Akt1s1 Proline-rich AKT1 substrate 1, Mus musculus [Q9D1F4]

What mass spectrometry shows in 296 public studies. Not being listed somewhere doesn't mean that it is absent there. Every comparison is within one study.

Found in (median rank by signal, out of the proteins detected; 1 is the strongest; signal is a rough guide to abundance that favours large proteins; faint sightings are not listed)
  cortical cultures [rank 510 of 1100 (1 study)]
  lung tumor-derived cells [rank 700 of 1800 (1 study)]
  glomerulus [rank 1700 of 7400 (2 studies, 900 to 2600)]
  granulosa cells [rank 1200 of 3200 (1 study)]
  pancreatic cancer cells [rank 1800 of 7100 (1 study)]
  dentate gyrus [rank 1500 of 4700 (1 study)]
  lung adenocarcinoma cells [rank 1600 of 5500 (1 study)]
  astrocytes [rank 1900 of 6800 (2 studies, 920 to 3000)]
  muscle stem cells [rank 2000 of 6900 (1 study)]
  primary myoblasts [rank 1900 of 6000 (1 study)]
  pancreas [rank 2200 of 7400 (2 studies, 960 to 3500)]
  tibialis anterior muscle [rank 1100 of 1900 (1 study)]
  AML12 cells [rank 2000 of 5600 (2 studies, 1700 to 2200)]
  renal proximal tubule cells [rank 1200 of 2000 (1 study)]
  embryonic cerebral cortex [rank 2200 of 6200 (2 studies, 1800 to 2600)]
  calvarial osteoblasts [rank 1900 of 4800 (1 study)]
  blastocyst [rank 2000 of 5200 (2 studies, 1200 to 2900)]
  podocytes [rank 2400 of 7400 (1 study)]
  mammary tumor cells [rank 1500 of 2700 (1 study)]
  C2C12 cells [rank 2300 of 6100 (2 studies, 1600 to 3000)]
  brain endothelial cells [rank 2500 of 7200 (1 study)]
  nucleus accumbens [rank 2200 of 5400 (1 study)]
  intestine [rank 2700 of 7800 (2 studies, 2100 to 3300)]
  skeletal muscle [rank 1900 of 3700 (8 studies, middle half 1600 to 2100)]
  muscle [rank 1900 of 3500 (1 study)]
  small cell lung cancer cells [rank 2400 of 5700 (1 study)]
  cerebral cortex [rank 2600 of 6700 (6 studies, 1600 to 4800)]
  immortalized bone marrow-derived macrophages [rank 2600 of 6300 (1 study)]
  olfactory bulb [rank 2000 of 3600 (1 study)]
  colon [rank 3000 of 8200 (4 studies, 2200 to 3500)]
  Th2 cells [rank 2800 of 7200 (1 study)]
  lung tumor [rank 2500 of 5500 (1 study)]
  neuroblastoma tumor [rank 3000 of 8200 (2 studies, 2300 to 3800)]
  cytotoxic T cells [rank 2700 of 6600 (1 study)]
  pancreatic epithelial cells [rank 2500 of 5400 (1 study)]
  right ventricle [rank 2400 of 4900 (2 studies, 2200 to 2600)]
  epididymal white adipose tissue [rank 2700 of 6200 (3 studies, 2400 to 3300)]
  gonadal adipose tissue [rank 2800 of 6400 (1 study)]
  brown adipose tissue [rank 2700 of 6000 (4 studies, 2300 to 4900)]
  hepatocytes [rank 2700 of 5800 (2 studies, 540 to 4800)]
  liver [rank 2700 of 5700 (42 studies, middle half 2200 to 3400)]
  cultured microglia [rank 3000 of 7000 (1 study)]
  retina [rank 2800 of 6100 (2 studies, 2200 to 3400)]
  midbrain [rank 2500 of 5100 (1 study)]
  quadriceps muscle [rank 2500 of 4700 (2 studies, 2400 to 2500)]
  BMA3.1A7 cells [rank 2700 of 5500 (1 study)]
  pancreatic islets [rank 3100 of 7200 (4 studies, 2300 to 3800)]
  lens [rank 2000 of 3100 (2 studies, 1900 to 2200)]
  Hepa 1-6 cells [rank 2900 of 6100 (2 studies, 2000 to 3700)]
  gastrocnemius muscle [rank 2300 of 3800 (4 studies, 1000 to 2500)]
  neocortex [rank 2700 of 5100 (1 study)]
  IMG microglial cells [rank 3300 of 7700 (2 studies, 2600 to 4000)]
  subcutaneous white adipose tissue [rank 2900 of 6100 (3 studies, 2700 to 3800)]
  Neuro-2a cells [rank 3200 of 7200 (2 studies, 2000 to 4400)]
  skin fibroblasts [rank 2800 of 5400 (1 study)]
  BV-2 cells [rank 3200 of 7100 (2 studies, 2600 to 3800)]
  left ventricle [rank 2700 of 4900 (3 studies, 1500 to 2700)]
  NIH-3T3 cells [rank 2800 of 5300 (6 studies, 1400 to 3700)]
  spinal cord [rank 2800 of 5400 (2 studies, 1900 to 3700)]
  cortical neurons [rank 3100 of 6500 (4 studies, 1600 to 5900)]
  soleus muscle [rank 2700 of 4800 (5 studies, 1000 to 3300)]
  hippocampus [rank 3000 of 5900 (14 studies, middle half 2600 to 3700)]
  GT1-7 cells [rank 2400 of 3700 (1 study)]
  ovary [rank 3500 of 7900 (1 study)]
  colon epithelial cells [rank 2700 of 4700 (1 study)]
  hypothalamus [rank 3300 of 7100 (3 studies, 2600 to 4600)]
  hippocampal neurons [rank 3400 of 7300 (2 studies, 2700 to 4100)]
  cardiac outflow tract [rank 3100 of 6200 (1 study)]
  left atrium [rank 3000 of 5500 (1 study)]
  RAW264.7 cells [rank 2700 of 4500 (2 studies, 1700 to 3700)]
  bone marrow-derived macrophages [rank 3200 of 6300 (4 studies, 2500 to 3600)]
  embryonic fibroblasts [rank 3300 of 6700 (15 studies, middle half 2300 to 4200)]
  bEnd.3 cells [rank 3000 of 5300 (2 studies, 2900 to 3000)]
  somites [rank 3500 of 7500 (1 study)]
  cerebellum [rank 3200 of 6000 (5 studies, 220 to 4200)]
  heart [rank 2800 of 4700 (15 studies, middle half 1600 to 3100)]
  large intestine [rank 3500 of 7300 (1 study)]
  heart left ventricle [rank 2800 of 4600 (2 studies, 2400 to 3200)]
  brain [rank 3200 of 6000 (24 studies, middle half 2400 to 3800)]
  anterior presomitic mesoderm [rank 3600 of 7500 (1 study)]
  induced regulatory T cells [rank 2600 of 3800 (1 study)]
  right atrium [rank 3100 of 5500 (1 study)]
  mIMCD3 cells [rank 3100 of 5400 (1 study)]
  pericytes [rank 3000 of 5000 (1 study)]
  testis [rank 3700 of 7800 (4 studies, 3400 to 4900)]
  diaphragm [rank 3300 of 6100 (1 study)]
  adipose tissue [rank 3400 of 6500 (1 study)]
  embryonic stem cells [rank 3200 of 5700 (5 studies, 2400 to 3700)]
  intestinal crypts [rank 2800 of 4100 (1 study)]
  peritoneal macrophages [rank 3600 of 6800 (1 study)]
  LM3 cells [rank 3400 of 5800 (1 study)]
  posterior presomitic mesoderm [rank 3900 of 7400 (1 study)]
  kidney [rank 3700 of 6600 (8 studies, middle half 2900 to 4300)]
  fibroblasts [rank 3600 of 6400 (2 studies, 3300 to 4000)]
  lung [rank 3800 of 7000 (9 studies, middle half 3100 to 4100)]
  kidney tubules [rank 3400 of 5600 (1 study)]
  activated CD4+ T cells [rank 3300 of 4800 (1 study)]
  liver sinusoidal endothelial cells [rank 3900 of 6500 (1 study)]
  stomach [rank 4200 of 7700 (3 studies, 3500 to 4500)]
  pancreatic cancer organoids [rank 3500 of 5100 (1 study)]
  striatum [rank 4000 of 6700 (4 studies, 2200 to 5900)]
  spinal cord stem cell cultures [rank 4300 of 7700 (1 study)]
  femur [rank 3900 of 6200 (1 study)]
  mast cells [rank 4000 of 6600 (1 study)]
  microglia [rank 3900 of 6300 (5 studies, 3200 to 6100)]
  forebrain [rank 4300 of 7600 (1 study)]
  B16 cells [rank 3700 of 5600 (1 study)]
  thoracic aorta [rank 4500 of 7900 (1 study)]
  activated B cells [rank 4500 of 7800 (2 studies, 4200 to 4900)]
  sciatic nerve [rank 4300 of 7200 (3 studies, 3400 to 5000)]
  forearm bone [rank 4100 of 6400 (1 study)]
  thalamus [rank 4800 of 8800 (1 study)]
  blood progenitor cells [rank 4700 of 8300 (1 study)]
  B16-F10 cells [rank 4500 of 7400 (1 study)]
  glomeruli [rank 5200 of 9700 (1 study)]
  pelvis [rank 4100 of 6100 (1 study)]
  spleen [rank 4800 of 8200 (6 studies, 2600 to 5600)]
  J774A.1 cells [rank 4100 of 5900 (1 study)]
  gonadal white adipocytes [rank 4600 of 7600 (1 study)]
  CD8+ T cells [rank 4500 of 7100 (3 studies, 2800 to 4500)]
  prefrontal cortex [rank 4300 of 6200 (1 study)]
  thymus [rank 4800 of 7900 (2 studies, 4400 to 5200)]
  dorsal root ganglion [rank 5200 of 8800 (2 studies, 4600 to 5800)]
  MIN6 cells [rank 5100 of 8300 (1 study)]
  hepatoma cells [rank 5400 of 8600 (1 study)]
  embryo head [rank 5100 of 7400 (1 study)]
  T cells [rank 5200 of 7400 (1 study)]
  visceral adipose tissue [rank 5600 of 8700 (1 study)]
  subcutaneous adipose tissue [rank 5700 of 8700 (1 study)]

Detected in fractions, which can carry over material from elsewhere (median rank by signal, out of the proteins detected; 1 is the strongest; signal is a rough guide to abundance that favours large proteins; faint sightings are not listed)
  C2C12 cells, cytoplasm [rank 1600 of 6900 (1 study)]
  kidney, nuclear extract [rank 1900 of 7200 (1 study)]
  brain microvessels, microvascular fragments [rank 2500 of 9100 (1 study)]

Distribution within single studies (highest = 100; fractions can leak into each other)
  blastocyst 100, morula 93, 8-cell embryo 62, late 2-cell embryo 51, down to MII oocytes 32
  cultured microglia 100, BV-2 cells 61, microglia 25
  skeletal muscle 100, kidney 72, gonadal adipose tissue 65, subcutaneous white adipose tissue 62, down to spleen 18
  fractions of neural stem cells: cytosol 100, whole 71, nucleus 21

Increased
  primary B cells from mouse lymph nodes | activated vs naive | 2× (n=3)
  CD19+ B cells sorted from lymph nodes of adult C57BL/6 mice | LPS and IL-4 (24 h) vs naive | 1.6× (n=3)
  B cells purified from lymph nodes of adult C57BL/6 mice | anti-IgM + anti-CD40 (40 h) vs naive | 1.7× (n=3)
  mouse embryonic stem cell-derived gastruloids | 48 h vs 0 h | quantified only in 48 h (n=3)
  mouse embryonic stem cell-derived gastruloids | 96 h vs 0 h | quantified only in 96 h (n=3)
  immortalized bone-marrow-derived macrophages from mice | Pam3CSK4 (100 ng/mL, 6 h) vs untreated | 4.6× (n=3)
  immortalized bone-marrow-derived macrophages from mice | extracellular Kdo2-lipid A (1 ng/mL, 24 h) vs untreated | 4.7× (n=3)
  immortalized bone-marrow-derived macrophages from mice | transfected Kdo2-lipid A (1 ng/mL, 24 h) vs untreated | 5.5× (n=3)
  immortalized bone-marrow-derived macrophages from mice | Pam3CSK4 priming then transfected Kdo2-lipid A vs untreated | 5.8× (n=3)
  immortalized bone-marrow-derived macrophages from mice | Pam3CSK4 priming then transfected lipid IVa vs untreated | 5.2× (n=3)
  immortalized mouse macrophages (wild type) | LPS (6 h) vs untreated | 3× (n=3)
  immortalized mouse macrophages with CRISPR MARCKS knockout | LPS (6 h) vs untreated, in MARCKS knockout cells | 4.9× (n=3)
  immortalized mouse macrophages with CRISPR MARCKS knockout | LPS (24 h) vs untreated, in MARCKS knockout cells | 3.7× (n=3)
  inguinal white adipose tissue of adult male C57BL/6J mice | high-fat diet-induced obesity vs chow-fed control | 2.1× (n=5)
  liver of mice | liver-specific Lonp1 knockout vs wild type | 1.6× (n=3)
  cytoplasmic fraction of livers from 3-month-old C57BL/6 mice | hepatocyte-specific Atg7 knockout vs control | 2.1×
  cytoplasmic fraction of livers from 3-month-old C57BL/6 mice | hepatocyte Atg7 knockout with p62 S351A vs control | 2.1×
  cytoplasmic fraction of livers from 3-month-old C57BL/6 mice | hepatocyte Atg7 knockout with p62 T352A vs control | 2.8×
  mouse macrophages in culture | Neisseria OMVs (50 µg/mL, 24 h) vs PBS | 1.6× (n=3)
  cultured primary mouse mast cells | IgE and IL-4 vs untreated | 1.5× (n=4)
  mouse NIH-3T3 fibroblasts | valinomycin vs vehicle | 5.6× (n=3)

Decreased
  mouse lung tumor-derived cells expressing Eml4-Alk variant 3 | lorlatinib vs DMSO | 2.1× (n=4)
  primary hepatocytes isolated from liver of adult male C57BL/6NTac mice and 2D-cultured vs liver of adult male C57BL/6NTac mice | 24 h 2D culture of primary hepatocytes vs whole liver | 8.3× (n=8)
  right ventricle of male C57BL/6J mice | old (20 months) vs young (3 months) | 1.6× (n=5)
  sorted male germ cells from mouse testis | zygotene vs leptotene spermatocytes | 1.8× (n=3)

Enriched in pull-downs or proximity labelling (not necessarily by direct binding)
  immunoprecipitates from brain hemispheres of newborn (P0) mice | anti-MYT1L pull-down vs IgG control, in wild-type mice | 2.4× (n=3)
  immunoprecipitates from brain hemispheres of newborn (P0) mice | anti-MYT1L pull-down vs IgG control, in heterozygous Myt1l mutant mice | 2.2× (n=3)
  cerebral cortex of E18.5 mouse embryos | anti-Menin pull-down vs control IgG pull-down | quantified only in Menin IP (n=2)
  biotin-phenol proximity-labeled streptavidin pull-downs from AAV-infected primary mouse cortical neurons | APEX2-CDK3 proximity labeling vs control AAV | 3.4× (n=3)
  anti-HA pull-downs from immortalized mouse embryonic fibroblasts | LysoTag lysosome IP vs mock IP, VPS35 D620N | 14× (n=6)
  lysosome immunoprecipitates from liver of adult mice | LysoTag (L+) lysosome IP vs control (L-) IP | 45× (n=3)
  Strep-Tactin pull-downs from in vitro activated primary NK cells of mTOR-One-Strep-tag knock-in mice vs Strep-Tactin pull-downs from in vitro activated primary NK cells of wild-type mice (untagged control) | mTOR-OST pull-down vs wild-type untagged pull-down, both with IL-15 plus TGF-beta for 15 min | quantified only in mTOR IL-15+TGFb (n=2)
  anti-HA lysosome immunoprecipitates from mouse Neuro-2a neuroblastoma cells | TMEM192-3xHA anti-HA LysoIP vs untagged background, cells without human APOE | 6700× (n=3)
  anti-HA lysosome immunoprecipitates from mouse Neuro-2a neuroblastoma cells | TMEM192-3xHA anti-HA LysoIP vs untagged background, cells expressing human APOE3 | 5500× (n=3)
  anti-HA lysosome immunoprecipitates from mouse Neuro-2a neuroblastoma cells | TMEM192-3xHA anti-HA LysoIP vs untagged background, cells expressing human APOE4 | 13000× (n=3)

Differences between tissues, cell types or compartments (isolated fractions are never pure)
  Mus musculus | kidney vs brain | 1.5× lower (n=2)
  Mus musculus nuclear extract | kidney vs liver, ZT10 | 1.9× lower (n=3)
  Mus musculus nuclear extract | lung vs liver, ZT7 | 1.5× lower (n=3)
  mouse neural stem cells | nucleus vs whole cell input | 3.3× lower (n=4)
  mouse neural stem cells | nucleus vs cytosol | 4.6× lower (n=4)

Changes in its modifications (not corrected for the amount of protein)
  S184 phosphorylation (Q9D1F4): 3T3-L1 adipocytes differentiated in culture from fibroblasts | insulin stimulation vs no insulin, both untreated | 3.7× higher (n=4)
  S184 phosphorylation (Q9D1F4): ULK1/ULK2 double knockout mouse embryonic fibroblasts | HBSS starvation (1 h) vs fed DMEM, in ULK1-re-expressing cells | 13× lower (n=5)
  S184 phosphorylation (Q9D1F4): quiescent primary lung fibroblasts from mice, grown to confluence in culture | 450 mOsm/l medium vs 350 mOsm/l control, both at 37 °C | 1.4× higher (n=2)
  S184 phosphorylation (Q9D1F4): quiescent primary lung fibroblasts from mice, grown to confluence in culture | 32 °C vs 37 °C, both in 350 mOsm/l medium | 1.7× lower (n=2)
  S184 phosphorylation (Q9D1F4): mouse mammary tumour cells with a conditional p38a (Mapk14) allele, SILAC-labelled cultures, phosphopeptide-enriched | p38a deletion (4-hydroxytamoxifen) vs ethanol vehicle | 1.5× lower (n=7)
  S184 phosphorylation (Q9D1F4): mouse NIH3T3 cell clones stably expressing human Erk1 | day 3 vs day 1 after plating, Erk1 R84H | 13× lower (n=3)
  S184 phosphorylation (Q9D1F4): isolated pancreatic islets of mice | norepinephrine (30 min) vs untreated | 1.6× lower (n=3)
  S203 phosphorylation (Q9D1F4): 3T3-L1 adipocytes differentiated in culture from fibroblasts | insulin stimulation vs no insulin, both untreated | 4× lower (n=4)
  S203 phosphorylation (Q9D1F4): ULK1/ULK2 double knockout mouse embryonic fibroblasts | HBSS starvation (1 h) vs fed DMEM, in ULK1-re-expressing cells | 3.4× higher (n=5)
  S203 phosphorylation (Q9D1F4): mouse NIH3T3 cell clones stably expressing human Erk1 | day 3 vs day 1 after plating, Erk1 R84H | 4.6× higher (n=3)
  S204 phosphorylation (Q9D1F4): ULK1/ULK2 double knockout mouse embryonic fibroblasts | HBSS starvation (1 h) vs fed DMEM, in ULK1-re-expressing cells | 4.3× higher (n=5)
  S204 phosphorylation (Q9D1F4): quiescent primary lung fibroblasts from mice, grown to confluence in culture | 32 °C vs 37 °C, both in 350 mOsm/l medium | 1.4× higher (n=2)
  S212 phosphorylation (Q9D1F4): mouse Ba/F3 pro-B cells expressing JAK2 | JAK2 V617F vs wild-type JAK2, both untreated | 2.4× higher (n=4)
  S212 phosphorylation (Q9D1F4): liver of adult male mice refed for 4 h after an 18 h fast | hepatocyte-specific Lkb1 knockout vs wild type, refed state | 4× higher (n=3)
  S213 phosphorylation (Q9D1F4): mouse 3T3-L1 adipocytes differentiated in culture | chronic insulin vs untreated, both insulin-stimulated | 1.7× higher (n=4)
  S213 phosphorylation (Q9D1F4): mouse Ba/F3 pro-B cells expressing JAK2 V617F | MEK inhibitor vs DMSO | 1.5× higher (n=4)
  S213 phosphorylation (Q9D1F4): ULK1/ULK2 double knockout mouse embryonic fibroblasts | HBSS starvation (1 h) vs fed DMEM, in ULK1-re-expressing cells | 1.6× lower (n=5)
  S213 phosphorylation (Q9D1F4): quiescent primary lung fibroblasts from mice, grown to confluence in culture | 32 °C vs 37 °C, both in 350 mOsm/l medium | 1.4× higher (n=2)
  S248 phosphorylation (Q9D1F4): isolated pancreatic islets of mice | norepinephrine (30 min) vs untreated | 1.5× lower (n=3)
  S88 and/or S92 phosphorylation (Q9D1F4): mouse 3T3-L1 adipocytes differentiated in culture | LY2090314 (100 nM, 20 min) vs DMSO | 1.5× lower (n=4)
  S88 and/or S92 phosphorylation (Q9D1F4): mouse 3T3-L1 adipocytes differentiated in culture | chronic insulin vs untreated, both insulin-stimulated | 1.6× higher (n=4)
  T247 phosphorylation (Q9D1F4): 3T3-L1 adipocytes differentiated in culture from fibroblasts | insulin stimulation vs no insulin, both untreated | 15× higher (n=4)
  T247 phosphorylation (Q9D1F4): mouse 3T3-L1 adipocytes differentiated in culture | insulin (100 nM, 10 min) vs no insulin, in control cells | 16× higher (n=6)
  T247 phosphorylation (Q9D1F4): mouse 3T3-L1 adipocytes differentiated in culture | insulin (100 nM, 10 min) vs no insulin, in chronic insulin-treated cells | 8.2× higher (n=4)
  T247 phosphorylation (Q9D1F4): mouse 3T3-L1 adipocytes differentiated in culture | insulin (100 nM, 10 min) vs no insulin, in dexamethasone-treated cells | 28× higher (n=4)
  T247 phosphorylation (Q9D1F4): mouse 3T3-L1 adipocytes differentiated in culture | insulin (100 nM, 10 min) vs no insulin, in TNF-treated cells | 19× higher (n=4); this study has 5 more such comparisons
  T247 phosphorylation (Q9D1F4): mouse Ba/F3 pro-B cells expressing JAK2 | JAK2 V617F vs wild-type JAK2, both untreated | 4.7× higher (n=4)
  T247 phosphorylation (Q9D1F4): mouse Ba/F3 pro-B cells expressing JAK2 | EPO vs untreated, wild-type JAK2 | 5.4× higher (n=4)
  T247 phosphorylation (Q9D1F4): mouse Ba/F3 pro-B cells expressing JAK2 | ruxolitinib and EPO vs EPO alone, wild-type JAK2 | 5.8× lower (n=4)
  T247 phosphorylation (Q9D1F4): mouse Ba/F3 cells expressing FLT3-ITD with the insertion in the tyrosine kinase domain | quizartinib (24 h) vs untreated | 2.9× lower (n=4)
  T247 phosphorylation (Q9D1F4): ULK1/ULK2 double knockout mouse embryonic fibroblasts | HBSS starvation (1 h) vs fed DMEM, in ULK1-re-expressing cells | 45× lower (n=5)
  T247 phosphorylation (Q9D1F4): mouse embryonic stem cells (E14TG2a) differentiated towards epiblast-like cells | 72 h of epiblast-like cell induction vs untreated | 2.5× lower (n=4)
  T247 phosphorylation (Q9D1F4): Erk1-knockout, Erk2-null mouse embryonic stem cells expressing analogue-sensitive Erk2 Q103A and inducible cRAF-ErT2 | 4OHT induction of cRAF-ErT2 (2 h) vs non-induced, both with DMSO | 1.8× higher (n=3)
  T247 phosphorylation (UID59137): mouse IB10 embryonic stem cells | 0.1 Gy X-rays vs unirradiated, 24 h after irradiation | 1.7× higher (n=6)
  T247 phosphorylation (Q9D1F4): hearts of 15-week-old male FVB mice | ErbB2 knock-in with ERRα knockout vs wild type | quantified only in KI:KO (n=5)
  T247 phosphorylation (Q9D1F4): quiescent primary lung fibroblasts from mice, grown to confluence in culture | 32 °C vs 37 °C, both in 350 mOsm/l medium | 1.9× lower (n=2)
  T247 phosphorylation (Q9D1F4): mouse NIH3T3 cell clones stably expressing human Erk1 | day 3 vs day 1 after plating, Erk1 R84H | 8.9× lower (n=3)
  T247 phosphorylation (Q9D1F4): mouse NIH3T3 cell clones stably expressing human Erk1 | BVD-523 vs no inhibitor, wild-type Erk1, day 3 | 6.2× lower (n=3)
  T247 phosphorylation (Q9D1F4): mouse NIH3T3 cell clones stably expressing human Erk1 | BVD-523 vs no inhibitor, Erk1 R84S, day 3 | 7.4× lower (n=3)
  T247 phosphorylation (Q9D1F4): mouse NMuMG mammary epithelial cells stably expressing the indicated construct | Fgfr2 lacking exon 18 overexpression vs GFP | 1.7× higher (n=4)
  T247 phosphorylation (Q9D1F4): mouse NMuMG mammary epithelial cells stably expressing the indicated construct | Fgfr2 lacking exon 18 fused to Bicc1 vs full-length Fgfr2 fused to Bicc1 | 1.9× higher (n=3)
  T247 phosphorylation (Q9D1F4): isolated pancreatic islets of mice | norepinephrine (30 min) vs untreated | 1.4× lower (n=3)
  T73 phosphorylation (Q9D1F4): mouse 3T3-L1 adipocytes differentiated in culture | chronic insulin vs untreated, both insulin-stimulated | 2× higher (n=4)